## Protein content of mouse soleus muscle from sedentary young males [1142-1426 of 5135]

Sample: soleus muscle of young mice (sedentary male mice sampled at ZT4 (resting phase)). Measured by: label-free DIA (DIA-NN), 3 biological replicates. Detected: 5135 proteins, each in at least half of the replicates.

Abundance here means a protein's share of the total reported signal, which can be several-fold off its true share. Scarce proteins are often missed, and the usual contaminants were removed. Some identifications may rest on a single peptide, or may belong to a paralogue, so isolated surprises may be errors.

* Ak3 – GTP:AMP phosphotransferase AK3, mitochondrial [Q9WTP7] [36 ppm]
* Vps35 – Vacuolar protein sorting-associated protein 35 [Q9EQH3] [36 ppm]
* Adprh – ADP-ribosylhydrolase ARH1 [P54923] [36 ppm]
* Mtpn – Myotrophin [P62774] [36 ppm]
* Eif4e – Eukaryotic translation initiation factor 4E [P63073] [36 ppm]
* Angptl7 – Angiopoietin-related protein 7 [Q8R1Q3] [36 ppm]
* Gspt1 – Eukaryotic peptide chain release factor GTP-binding subunit ERF3A [Q8R050] [36 ppm]
* Cab39 – Calcium-binding protein 39 [Q06138] [36 ppm]
* Chpt1 – Cholinephosphotransferase 1 [Q8C025] [36 ppm]
* Bola2 – BolA-like protein 2 [Q8BGS2] [36 ppm]
* Fabp5 – Fatty acid-binding protein 5 [Q05816] [36 ppm]
* Crip1 – Cysteine-rich protein 1 [P63254] [35 ppm]
* Gsta4 – Glutathione S-transferase A4 [P24472] [35 ppm]
* Ddx1 – ATP-dependent RNA helicase DDX1 [Q91VR5] [35 ppm]
* Ptrhd1 – Putative peptidyl-tRNA hydrolase PTRHD1 [D3Z4S3] [35 ppm]
* Gsr – Glutathione reductase, mitochondrial [P47791] [35 ppm]
* Klc1 – Kinesin light chain [A0A5F8MPZ2] [35 ppm]
* Kif5b – Kinesin-1 heavy chain [Q61768] [35 ppm]
* Bag2 – BAG family molecular chaperone regulator 2 [Q91YN9] [35 ppm]
* Gnb2 – Guanine nucleotide-binding protein G(I)/G(S)/G(T) subunit beta-2 [P62880] [35 ppm]
* Ddx3x – ATP-dependent RNA helicase DDX3X [Q62167] [35 ppm]
* Gnai2 – Guanine nucleotide-binding protein G(i) subunit alpha-2 [P08752] [35 ppm]
* Arpc5l – Actin-related protein 2/3 complex subunit 5-like protein [Q9D898] [35 ppm]
* Myl9 – Myosin regulatory light polypeptide 9 [Q9CQ19] [35 ppm]
* Rpl13a – Large ribosomal subunit protein uL13 [P19253] [35 ppm]
* Usp19 – Ubiquitin carboxyl-terminal hydrolase 19 [Q3UJD6] [35 ppm]
* Slc25a42 – Mitochondrial coenzyme A transporter SLC25A42 [Q8R0Y8] [34 ppm]
* Tubb2a – Tubulin beta-2A chain [Q7TMM9] [34 ppm]
* Sypl1 – MARVEL domain-containing protein [Q3TVX7] [34 ppm]
* Metap1 – Methionine aminopeptidase 1 [Q8BP48] [34 ppm]
* Hnrnpab – Heterogeneous nuclear ribonucleoprotein A/B [Q99020] [34 ppm]
* Aarsd1 – Alanyl-tRNA editing protein Aarsd1 [Q3THG9] [34 ppm]
* Actr2 – Actin-related protein 2 [P61161] [34 ppm]
* Psmb7 – Proteasome subunit beta type-7 [P70195] [34 ppm]
* Sfpq – Splicing factor, proline- and glutamine-rich [Q8VIJ6] [34 ppm]
* Anp32b – Acidic leucine-rich nuclear phosphoprotein 32 family member B [Q9EST5] [34 ppm]
* Psme2 – Proteasome activator complex subunit 2 [P97372] [34 ppm]
* Sugt1 – Protein SGT1 homolog [Q9CX34] [34 ppm]
* Atp5mc1 – ATP synthase F(0) complex subunit C1, mitochondrial [Q9CR84] [34 ppm]
* Aamdc – Mth938 domain-containing protein [Q8R0P4] [34 ppm]
* Psma1 – Proteasome subunit alpha type-1 [Q9R1P4] [34 ppm]
* Dctn2 – Dynactin subunit 2 [Q99KJ8] [34 ppm]
* Mrps5 – Small ribosomal subunit protein uS5m [Q99N87] [34 ppm]
* Sh3glb1 – Endophilin-B1 [Q9JK48] [34 ppm]
* Hspb3 – Heat shock protein beta-3 [Q9QZ57] [34 ppm]
* Mrc1 – Macrophage mannose receptor 1 [Q61830] [34 ppm]
* Pin1 – Peptidyl-prolyl cis-trans isomerase NIMA-interacting 1 [Q9QUR7] [34 ppm]
* Tardbp – TAR DNA-binding protein 43 [Q921F2] [34 ppm]
* Aoc3 – Amine oxidase [copper-containing] 3 [O70423] [34 ppm]
* Plaat3 – Phospholipase A and acyltransferase 3 [Q8R3U1] [34 ppm]
* Septin7 – Septin [E9Q1G8] [34 ppm]
* Xdh – Xanthine dehydrogenase/oxidase [Q00519] [34 ppm]
* Mtx1 – Metaxin-1 [A0A6I8MWZ8] [34 ppm]
* Stambp – STAM-binding protein [Q9CQ26] [34 ppm]
* Q9D6E6 – EF-hand domain-containing protein [33 ppm]
* Akt1 – RAC-alpha serine/threonine-protein kinase [P31750] [33 ppm]
* Cryz – Quinone oxidoreductase [P47199] [33 ppm]
* Coro1c – Coronin-1C [Q9WUM4] [33 ppm]
* Actr3 – Actin-related protein 3 [Q99JY9] [33 ppm]
* Aimp2 – Aminoacyl tRNA synthase complex-interacting multifunctional protein 2 [Q8R010] [33 ppm]
* Rpn2 – Dolichyl-diphosphooligosaccharide--protein glycosyltransferase subunit 2 [Q9DBG6] [33 ppm]
* Itgav – Integrin alpha-V [P43406] [33 ppm]
* Map1lc3b – Microtubule-associated protein 1 light chain 3 beta [Q9CQV6] [33 ppm]
* Pitrm1 – Presequence protease, mitochondrial [Q8K411] [33 ppm]
* Rtcb – RNA-splicing ligase RtcB homolog [Q99LF4] [33 ppm]
* Ahsa1 – Activator of 90 kDa heat shock protein ATPase homolog 1 [Q8BK64] [33 ppm]
* Cfd – Complement factor D [P03953] [33 ppm]
* Prps1 – Ribose-phosphate pyrophosphokinase 1 [Q9D7G0] [33 ppm]
* Mrps30 – Large ribosomal subunit protein mL65 [Q9D0G0] [33 ppm]
* Ptpa – Serine/threonine-protein phosphatase 2A activator [P58389] [33 ppm]
* Fbxo40 – F-box only protein 40 [P62932] [33 ppm]
* Slc25a31 – ADP/ATP translocase 4 [Q3V132] [33 ppm]
* Tigar – Fructose-2,6-bisphosphatase TIGAR [Q8BZA9] [33 ppm]
* Rpn1 – Dolichyl-diphosphooligosaccharide--protein glycosyltransferase subunit 1 [Q91YQ5] [33 ppm]
* Pef1 – Peflin [Q8BFY6] [33 ppm]
* Strn3 – Striatin-3 [Q9ERG2] [33 ppm]
* Svil – Supervillin [Q8K4L3] [33 ppm]
* Cisd3 – CDGSH iron-sulfur domain-containing protein 3, mitochondrial [B1AR13] [33 ppm]
* Napa – Alpha-soluble NSF attachment protein [Q9DB05] [33 ppm]
* Rpl35a – Large ribosomal subunit protein eL33 [O55142] [33 ppm]
* Txlnb – Beta-taxilin [Q8VBT1] [33 ppm]
* Nars1 – Asparagine--tRNA ligase, cytoplasmic [Q8BP47] [33 ppm]
* Psmc4 – 26S proteasome regulatory subunit 6B [P54775] [33 ppm]
* Rpl3l – Large ribosomal subunit protein uL3-like [E9PWZ3] [33 ppm]
* Phospho1 – Phosphoethanolamine/phosphocholine phosphatase [Q8R2H9] [33 ppm]
* Hnrnpa1 – Heterogeneous nuclear ribonucleoprotein A1 [P49312] [32 ppm]
* Sacm1l – Phosphatidylinositol-3-phosphatase SAC1 [Q9EP69] [32 ppm]
* Mrpl53 – Large ribosomal subunit protein mL53 [Q9D1H8] [32 ppm]
* Ppif – Peptidyl-prolyl cis-trans isomerase F, mitochondrial [Q99KR7] [32 ppm]
* Col22a1 – Collagen, type XXII, alpha 1 [E9Q7P1] [32 ppm]
* Kyat3 – Kynurenine--oxoglutarate transaminase 3 [Q71RI9] [32 ppm]
* S100a4 – Protein S100-A4 [P07091] [32 ppm]
* Pafah1b2 – Platelet-activating factor acetylhydrolase IB subunit alpha2 [Q61206] [32 ppm]
* Cstb – Cystatin-B [Q62426] [32 ppm]
* Ufc1 – Ubiquitin-fold modifier-conjugating enzyme 1 [Q9CR09] [32 ppm]
* H2-D1 – H-2 class I histocompatibility antigen, D-B alpha chain [P01899] [32 ppm]
* Wdr37 – WD repeat-containing protein 37 [Q8CBE3] [32 ppm]
* Gfm1 – Elongation factor G, mitochondrial [Q8K0D5] [32 ppm]
* Psme1 – Proteasome activator complex subunit 1 [P97371] [32 ppm]
* Ccdc90b – Coiled-coil domain-containing protein 90B, mitochondrial [Q8C3X2] [32 ppm]
* Apoh – Beta-2-glycoprotein 1 [Q01339] [32 ppm]
* Dnaja3 – DnaJ homolog subfamily A member 3, mitochondrial [Q99M87] [32 ppm]
* Phkb – Phosphorylase b kinase regulatory subunit beta [Q7TSH2] [32 ppm]
* A630010A05Rik [E9PZ45] [32 ppm]
* Sccpdh – Saccharopine dehydrogenase-like oxidoreductase [Q8R127] [32 ppm]
* Scn4b – Sodium channel regulatory subunit beta-4 [Q7M729] [32 ppm]
* Cdh15 – Cadherin-15 [P33146] [32 ppm]
* Lama4 – Laminin subunit alpha-4 [P97927] [32 ppm]
* Aco1 – Cytoplasmic aconitate hydratase [P28271] [32 ppm]
* Ptpn11 – Tyrosine-protein phosphatase non-receptor type 11 [P35235] [31 ppm]
* Cul2 – Cullin-2 [Q9D4H8] [31 ppm]
* Tfam – Transcription factor A, mitochondrial [P40630] [31 ppm]
* Rps17 – Small ribosomal subunit protein eS17 [P63276] [31 ppm]
* Cavin3 – Caveolae-associated protein 3 [Q91VJ2] [31 ppm]
* Tom1l2 – TOM1-like protein 2 [Q5SRX1] [31 ppm]
* Dnajb5 – DnaJ homolog subfamily B member 5 [O89114] [31 ppm]
* Gcn1 – Stalled ribosome sensor GCN1 [E9PVA8] [31 ppm]
* Mrpl4 – Large ribosomal subunit protein uL4m [Q9DCU6] [31 ppm]
* Gna13 – Guanine nucleotide-binding protein subunit alpha-13 [P27601] [31 ppm]
* Cenpv – Centromere protein V [Q9CXS4] [31 ppm]
* Mfn2 – Mitofusin-2 [Q80U63] [31 ppm]
* Kank2 – KN motif and ankyrin repeat domain-containing protein 2 [Q8BX02] [31 ppm]
* Eif5 – Eukaryotic translation initiation factor 5 [P59325] [31 ppm]
* Nudt2 – Bis(5'-nucleosyl)-tetraphosphatase [asymmetrical] [P56380] [31 ppm]
* Tgfbi – Transforming growth factor-beta-induced protein ig-h3 [P82198] [31 ppm]
* Lmnb1 – Lamin-B1 [P14733] [31 ppm]
* Ighm – Immunoglobulin heavy constant mu [A0A075B5P6] [31 ppm]
* Cox17 – Cytochrome c oxidase copper chaperone [P56394] [31 ppm]
* Sirt3 – NAD-dependent protein deacetylase sirtuin-3 [Q8R104] [31 ppm]
* Acp6 – Lysophosphatidic acid phosphatase type 6 [Q8BP40] [31 ppm]
* Mri1 – Methylthioribose-1-phosphate isomerase [Q9CQT1] [31 ppm]
* Fam210a – Protein FAM210A [Q8BGY7] [31 ppm]
* Nucb1 – Nucleobindin-1 [Q02819] [31 ppm]
* Fam98a – Protein FAM98A [Q3TJZ6] [31 ppm]
* Poldip2 – Polymerase delta-interacting protein 2 [Q91VA6] [31 ppm]
* Mustn1 – Musculoskeletal embryonic nuclear protein 1 [Q99JI1] [31 ppm]
* Gfm2 – Ribosome-releasing factor 2, mitochondrial [Q8R2Q4] [31 ppm]
* Clta – Clathrin light chain A [O08585] [31 ppm]
* Phgdh – D-3-phosphoglycerate dehydrogenase [Q61753] [31 ppm]
* Pitpna – Phosphatidylinositol transfer protein alpha isoform [P53810] [31 ppm]
* Fhod1 – FH1/FH2 domain-containing protein 1 [Q6P9Q4] [30 ppm]
* Mapk14 – Mitogen-activated protein kinase 14 [P47811] [30 ppm]
* Csrp1 – Cysteine and glycine-rich protein 1 [P97315] [30 ppm]
* Nfs1 – Cysteine desulfurase [Q9Z1J3] [30 ppm]
* Aldh1a1 – Aldehyde dehydrogenase 1A1 [P24549] [30 ppm]
* Slc25a22 – Mitochondrial glutamate carrier 1 [Q9D6M3] [30 ppm]
* Kng2 – Kininogen 2 [Q6S9I0] [30 ppm]
* Timm50 – Mitochondrial import inner membrane translocase subunit TIM50 [Q9D880] [30 ppm]
* Appl1 – DCC-interacting protein 13-alpha [Q8K3H0] [30 ppm]
* Isoc1 – Isochorismatase domain-containing protein 1 [Q91V64] [30 ppm]
* Srsf3 – Serine/arginine-rich splicing factor 3 [P84104] [30 ppm]
* Czib – CXXC motif containing zinc binding protein [Q8BHG2] [30 ppm]
* Rufy1 – RUN and FYVE domain-containing protein 1 [Q8BIJ7] [30 ppm]
* Cops6 – COP9 signalosome complex subunit 6 [O88545] [30 ppm]
* Pcnt – Pericentrin (kendrin) [F8VPV0] [30 ppm]
* Itih2 – Inter-alpha-trypsin inhibitor heavy chain H2 [Q61703] [30 ppm]
* Dars2 – Aspartate--tRNA ligase, mitochondrial [Q8BIP0] [30 ppm]
* Dpp3 – Dipeptidyl peptidase 3 [Q99KK7] [30 ppm]
* Ank3 – Ankyrin 3, epithelial [S4R2S8] [30 ppm]
* Abcb7 – Iron-sulfur clusters transporter ABCB7, mitochondrial [Q61102] [30 ppm]
* Art3 – Ecto-ADP-ribosyltransferase 3 [Q8R2G4] [30 ppm]
* Atp6v1e1 – V-type proton ATPase subunit E 1 [P50518] [30 ppm]
* Eml2 – Echinoderm microtubule-associated protein-like 2 [Q7TNG5] [30 ppm]
* Impa2 – Inositol monophosphatase 2 [Q91UZ5] [30 ppm]
* Eif2s1 – Eukaryotic translation initiation factor 2 subunit 1 [Q6ZWX6] [30 ppm]
* Fgb – Fibrinogen beta chain [Q8K0E8] [30 ppm]
* Cfh – Complement factor H [P06909] [30 ppm]
* Grb2 – Growth factor receptor-bound protein 2 [Q60631] [30 ppm]
* Tmem43 – Transmembrane protein 43 [Q9DBS1] [30 ppm]
* Cox6a1 – Cytochrome c oxidase subunit 6A1, mitochondrial [P43024] [30 ppm]
* Rps29 – Small ribosomal subunit protein uS14 [P62274] [30 ppm]
* Atp6v1a – V-type proton ATPase catalytic subunit A [P50516] [30 ppm]
* Anp32a – Acidic leucine-rich nuclear phosphoprotein 32 family member A [O35381] [30 ppm]
* Aprt – Adenine phosphoribosyltransferase [P08030] [30 ppm]
* Niban1 – Protein Niban 1 [Q3UW53] [30 ppm]
* Strap – Serine-threonine kinase receptor-associated protein [Q9Z1Z2] [30 ppm]
* Pcyt1a – Choline-phosphate cytidylyltransferase A [P49586] [30 ppm]
* Eif3i – Eukaryotic translation initiation factor 3 subunit I [Q9QZD9] [30 ppm]
* Stac3 – SH3 and cysteine-rich domain-containing protein 3 [Q8BZ71] [29 ppm]
* Utrn – Utrophin [E9Q6R7] [29 ppm]
* Tomm70 – Mitochondrial import receptor subunit TOM70 [Q9CZW5] [29 ppm]
* Ergic1 – Endoplasmic reticulum-Golgi intermediate compartment protein 1 [Q9DC16] [29 ppm]
* Opa3 – Optic atrophy 3 protein homolog [Q505D7] [29 ppm]
* Ppp2r5a – Serine/threonine-protein phosphatase 2A 56 kDa regulatory subunit alpha isoform [Q6PD03] [29 ppm]
* Tnxb – Tenascin XB [A0A5F8MPH8] [29 ppm]
* Mapk15 – Mitogen-activated protein kinase 15 [Q80Y86] [29 ppm]
* Ehbp1l1 – EH domain binding protein 1-like 1 [E9QP49] [29 ppm]
* Hars1 – Histidine--tRNA ligase, cytoplasmic [Q61035] [29 ppm]
* Rpl21 – Large ribosomal subunit protein eL21 [O09167] [29 ppm]
* Mdp1 – Magnesium-dependent phosphatase 1 [Q9D967] [29 ppm]
* Akr1b7 – Aldo-keto reductase family 1 member B7 [P21300] [29 ppm]
* Chmp3 – Charged multivesicular body protein 3 [Q9CQ10] [29 ppm]
* Ncln – BOS complex subunit NCLN [Q8VCM8] [29 ppm]
* Mapt – Microtubule-associated protein [A2A5Y6] [29 ppm]
* Tpd52l2 – Tumor protein D52-like 2 [A2AUD5] [29 ppm]
* Enpp4 – Bis(5'-adenosyl)-triphosphatase enpp4 [Q8BTJ4] [29 ppm]
* Stt3a – Dolichyl-diphosphooligosaccharide--protein glycosyltransferase subunit STT3A [P46978] [29 ppm]
* Hnrnpl – Heterogeneous nuclear ribonucleoprotein L [G5E924] [29 ppm]
* Cnpy2 – Protein canopy homolog 2 [Q9QXT0] [29 ppm]
* Serpinf1 – Pigment epithelium-derived factor [P97298] [29 ppm]
* Prkaa2 – 5'-AMP-activated protein kinase catalytic subunit alpha-2 [Q8BRK8] [29 ppm]
* Ckap5 – Cytoskeleton-associated protein 5 [A0A0R4J0K2] [29 ppm]
* Gps1 – COP9 signalosome complex subunit 1 [Q99LD4] [29 ppm]
* Gstm7 – Glutathione S-transferase Mu 7 [Q80W21] [29 ppm]
* Tomm6 – Mitochondrial import receptor subunit TOM6 homolog [Q9CQN3] [29 ppm]
* Psma5 – Proteasome subunit alpha type-5 [Q9Z2U1] [29 ppm]
* Srsf2 – Serine/arginine-rich splicing factor 2 [Q62093] [29 ppm]
* Ptpn23 – Tyrosine-protein phosphatase non-receptor type 23 [Q6PB44] [29 ppm]
* Hdhd5 – Haloacid dehalogenase-like hydrolase domain-containing 5 [Q91WM2] [29 ppm]
* Myof – Myoferlin [Q69ZN7] [29 ppm]
* Cst3 – Cystatin-C [P21460] [29 ppm]
* Dhdh – Trans-1,2-dihydrobenzene-1,2-diol dehydrogenase [Q9DBB8] [29 ppm]
* Fxn – Frataxin, mitochondrial [O35943] [29 ppm]
* Abcb6 – ATP-binding cassette sub-family B member 6 [Q9DC29] [28 ppm]
* Akap9 – A kinase anchor protein 9 [E9QQ10] [28 ppm]
* Cd34 – Hematopoietic progenitor cell antigen CD34 [Q64314] [28 ppm]
* Fetub – Fetuin-B [Q9QXC1] [28 ppm]
* Eif4g2 – Eukaryotic translation initiation factor 4 gamma 2 [A0JNY7] [28 ppm]
* Slk – non-specific serine/threonine protein kinase [A2RRK3] [28 ppm]
* Cops3 – COP9 signalosome complex subunit 3 [O88543] [28 ppm]
* Spg7 – Mitochondrial inner membrane m-AAA protease component paraplegin [Q3ULF4] [28 ppm]
* Eif3k – Eukaryotic translation initiation factor 3 subunit K [Q9DBZ5] [28 ppm]
* Serpinb6c – Serpinb6c protein [Q6P6K7] [28 ppm]
* Nudt8 – Mitochondrial coenzyme A diphosphatase NUDT8 [Q9CR24] [28 ppm]
* Trdn – Triadin [E9Q9K5] [28 ppm]
* Gsk3a – Glycogen synthase kinase-3 alpha [Q2NL51] [28 ppm]
* Eif3m – Eukaryotic translation initiation factor 3 subunit M [Q99JX4] [28 ppm]
* Tomm22 – Mitochondrial import receptor subunit TOM22 homolog [Q9CPQ3] [28 ppm]
* Mgll – Monoglyceride lipase [O35678] [28 ppm]
* Gss – Glutathione synthetase [P51855] [28 ppm]
* Nfu1 – NFU1 iron-sulfur cluster scaffold homolog, mitochondrial [Q9QZ23] [28 ppm]
* Bola1 – BolA-like protein 1 [Q9D8S9] [28 ppm]
* Actg2 – Actin, gamma 2, smooth muscle, enteric [A0A0U1RQ96] [28 ppm]
* Mapre2 – Microtubule-associated protein RP/EB family member 2 [Q8R001] [28 ppm]
* Cul5 – Cullin-5 [Q9D5V5] [28 ppm]
* Tmem126a – Transmembrane protein 126A [Q9D8Y1] [28 ppm]
* Snx3 – Sorting nexin-3 [O70492] [28 ppm]
* Slc16a1 – Monocarboxylate transporter 1 [P53986] [28 ppm]
* Pdcd6 – Programmed cell death protein 6 [P12815] [28 ppm]
* Aars1 – Alanine--tRNA ligase [Q3TZ32] [28 ppm]
* Abce1 – ATP-binding cassette sub-family E member 1 [P61222] [27 ppm]
* Rpl36 – Large ribosomal subunit protein eL36 [P47964] [27 ppm]
* Mapk3 – Mitogen-activated protein kinase 3 [Q63844] [27 ppm]
* L2hgdh – L-2-hydroxyglutarate dehydrogenase, mitochondrial [Q91YP0] [27 ppm]
* Rad23a – UV excision repair protein RAD23 homolog A [P54726] [27 ppm]
* Clpp – ATP-dependent Clp protease proteolytic subunit, mitochondrial [O88696] [27 ppm]
* Ptms – Ptms protein [Q66JR8] [27 ppm]
* Fn1 – Fibronectin [A0A087WR50] [27 ppm]
* Htra2 – Serine protease HTRA2, mitochondrial [Q9JIY5] [27 ppm]
* Rbm3 – RNA-binding protein 3 [O89086] [27 ppm]
* Slirp – SRA stem-loop-interacting RNA-binding protein, mitochondrial [Q9D8T7] [27 ppm]
* Set – Protein SET [Q9EQU5] [27 ppm]
* Perm1 – PGC-1 and ERR-induced regulator in muscle protein 1 [Q149B8] [27 ppm]
* Q8VE95 – UPF0598 protein C8orf82 homolog [27 ppm]
* Lamp2 – Lysosome-associated membrane glycoprotein 2 [P17047] [27 ppm]
* Babam2 – BRISC and BRCA1-A complex member 2 [D3Z7P0] [27 ppm]
* Vps29 – Vacuolar protein sorting-associated protein 29 [Q9QZ88] [27 ppm]
* Dhrs11 – Dehydrogenase/reductase SDR family member 11 [Q3U0B3] [27 ppm]
* S100a13 – Protein S100-A13 [P97352] [27 ppm]
* Ap1b1 – AP-1 complex subunit beta-1 [O35643] [27 ppm]
* Cryl1 – Lambda-crystallin homolog [Q99KP3] [27 ppm]
* Hmox2 – Heme oxygenase 2 [O70252] [27 ppm]
* Arih2 – E3 ubiquitin-protein ligase ARIH2 [Q9Z1K6] [27 ppm]
* Lypla2 – Acyl-protein thioesterase 2 [Q9WTL7] [27 ppm]
* Sdhaf2 – Succinate dehydrogenase assembly factor 2, mitochondrial [Q8C6I2] [27 ppm]
* Rab39a – Ras-related protein Rab-39A [Q8BHD0] [27 ppm]
* Cyrib – CYFIP-related Rac1 interactor B [Q921M7] [27 ppm]
* Dcun1d2 – DCN1-like protein 2 [Q8BZJ7] [27 ppm]
* Ykt6 – Synaptobrevin homolog YKT6 [Q9CQW1] [27 ppm]
* Rpa1 – Replication protein A 70 kDa DNA-binding subunit [Q8VEE4] [26 ppm]
* Borcs6 – BLOC-1-related complex subunit 6 [Q9D6W8] [26 ppm]
* Vat1 – Synaptic vesicle membrane protein VAT-1 homolog [Q62465] [26 ppm]
* Pmm2 – Phosphomannomutase 2 [Q9Z2M7] [26 ppm]
* Uso1 – General vesicular transport factor p115 [Q9Z1Z0] [26 ppm]
* Ablim2 – Actin-binding LIM protein 2 [E9Q4K0] [26 ppm]
* Psma6 – Proteasome subunit alpha type-6 [Q9QUM9] [26 ppm]
* Dnajc7 – DnaJ homolog subfamily C member 7 [A0A6I8MWX8] [26 ppm]
* Ddost – Dolichyl-diphosphooligosaccharide--protein glycosyltransferase 48 kDa subunit [O54734] [26 ppm]
* Lman2 – Vesicular integral-membrane protein VIP36 [Q9DBH5] [26 ppm]
* Arpp19 – cAMP-regulated phosphoprotein 19 [P56212] [26 ppm]
* Sirt5 – NAD-dependent protein deacylase sirtuin-5, mitochondrial [Q8K2C6] [26 ppm]
* Brcc3 – Lys-63-specific deubiquitinase BRCC36 [P46737] [26 ppm]
* Tmpo – Lamina-associated polypeptide 2, isoforms alpha/zeta [Q61033] [26 ppm]
* Dnm2 – Dynamin-2 [P39054] [26 ppm]
* Fasn – Fatty acid synthase [P19096] [26 ppm]